Phlpp2 – PH domain leucine-rich repeat-containing protein phosphatase 2 in Mus musculus [Q8BXA7]

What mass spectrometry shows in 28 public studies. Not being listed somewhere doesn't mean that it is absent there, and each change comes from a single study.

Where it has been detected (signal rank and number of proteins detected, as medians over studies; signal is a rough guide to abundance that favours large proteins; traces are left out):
reticulocytes: rank 1700 of 2500 (1 study)
intestine: rank 2400 of 4500 (1 study)
colon epithelial cells: rank 3500 of 7300 (2 studies, 3000 to 4000)
hippocampus: rank 3400 of 6000 (2 studies, 1600 to 5200)
MII oocytes: rank 3200 of 5200 (2 studies, 2900 to 3500)
cortical neurons: rank 4200 of 8600 (1 study)
striatum: rank 5000 of 8800 (1 study)
ileum: rank 4300 of 6100 (1 study)
brain: rank 5300 of 8900 (4 studies, 4100 to 5700)
small intestine: rank 4700 of 6900 (1 study)
B cells: rank 5000 of 7500 (1 study)
hippocampal neurons: rank 5500 of 8000 (1 study)

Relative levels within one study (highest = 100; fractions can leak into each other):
late 2-cell embryo 100, late 1-cell embryo 92, 4-cell embryo 82, MII oocytes 75, down to blastocyst 30

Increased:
B cells purified from lymph nodes of adult C57BL/6 mice | anti-CD40 + IL-4 (40 h) vs naive | 1.9x (n=3)
B cells purified from lymph nodes of adult C57BL/6 mice | anti-IgM (40 h) vs naive | 2x (n=3)
B cells purified from lymph nodes of adult C57BL/6 mice | anti-IgM + anti-CD40 (40 h) vs naive | 2.7x (n=3)
B cells purified from lymph nodes of adult C57BL/6 mice | anti-IgM + anti-CD40 + IL-4 (40 h) vs naive | 3.1x (n=3)
B cells purified from lymph nodes of adult C57BL/6 mice | anti-IgM + IL-4 (40 h) vs naive | 3x (n=3)
primary hepatocytes isolated from mouse liver, cultured | Lrrc58 siRNA A vs scramble siRNA | 3.3x (n=5)
primary hepatocytes isolated from mouse liver, cultured | Lrrc58 siRNA B vs scramble siRNA | 2.3x (n=5)
Lin-negative leukemia stem cells sorted from spleens of leukemic mice | Slc6a6 (TauT) knockout vs wild type | 2.1x (n=5)
sorted blood reticulocytes of mice | Ube2h conditional knockout (Vav1-Cre) vs wild type | 1.5x (n=3)
sorted blood reticulocytes of mice | Maea conditional knockout (Vav1-Cre) vs wild type | 1.6x (n=2)

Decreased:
mouse oocytes and preimplantation embryos | 8-cell embryo vs 4-cell embryo | 1.9x (n=3)
B cells purified from lymph nodes of adult C57BL/6 mice | anti-CD40 (40 h) vs naive | quantified only in naive (n=3)
EpCAM+ colonic epithelial cells sorted from distal colon of C57BL/6 mice | wild-type C. rodentium-attached cells (6 dpi) vs uninfected | 3.4x (n=3)
EpCAM+ colonic epithelial cells sorted from distal colon of C57BL/6 mice | CRM12 C. rodentium-attached cells (6 dpi) vs uninfected | 3x (n=3)
intestinal epithelial cells isolated from the colon of mice | wild-type Citrobacter rodentium infection vs uninfected | 2.4x (n=2)
oocyte-like cells (mini-oocytes) induced in culture from mouse embryonic stem cells vs fully grown oocytes collected from ovaries of mice | 4F mini-oocytes (day 21) vs in vivo fully grown oocytes | 1.9x (n=3)
spleen of C57BL/6J mice | 4 weeks vs 1 week of age | 2.9x (n=10)

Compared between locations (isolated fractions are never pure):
Mus musculus nuclear extract | kidney vs liver, ZT10 | quantified only in Kidney ZT10 (n=3)

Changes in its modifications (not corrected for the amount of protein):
S1207 phosphorylation (Q8BXA7): mouse 3T3-L1 adipocytes differentiated in culture | dexamethasone vs untreated, both insulin-stimulated | 2.7x lower (n=4)
S1228 phosphorylation (Q8BXA7): mouse Ba/F3 pro-B cells expressing JAK2 | JAK2 V617F vs wild-type JAK2, both untreated | quantified only in V617F untreated (n=4)